**Streptomyces coelicolor SCO0740 Hydrolase**

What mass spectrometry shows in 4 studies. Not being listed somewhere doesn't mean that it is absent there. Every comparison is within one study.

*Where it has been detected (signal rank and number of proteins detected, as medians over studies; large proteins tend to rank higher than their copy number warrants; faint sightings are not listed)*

- cultured cells  no. 710 of 1900 (4 studies, 490 to 910)

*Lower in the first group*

- strain 2H1A vs wild type [Streptomyces coelicolor colonies grown on SFM agar]: 2.2-fold (n=3)
- strain 2H1I vs wild type [Streptomyces coelicolor colonies grown on SFM agar]: 4.1-fold (n=3)
- strain 8H1B vs wild type [Streptomyces coelicolor colonies grown on SFM agar]: 2.4-fold (n=3)
- strain 9H1A vs wild type [Streptomyces coelicolor colonies grown on SFM agar]: 3-fold (n=3)
- strain 9H1B vs wild type [Streptomyces coelicolor colonies grown on SFM agar]: 2.3-fold (n=3)